Os01g0141100 protein (Os01g0141100) in Oryza sativa

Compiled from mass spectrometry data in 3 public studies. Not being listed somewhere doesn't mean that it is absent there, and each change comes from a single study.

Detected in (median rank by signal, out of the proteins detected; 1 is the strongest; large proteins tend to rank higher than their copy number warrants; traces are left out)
- seedling [no. 2100 of 4200 (1 study)]
- shoot (Oryza sativa with Rhizoctonia solani) [no. 2600 of 4300 (1 study)]
- shoot [no. 2600 of 4300 (1 study)]
- leaf [no. 4300 of 6200 (1 study)]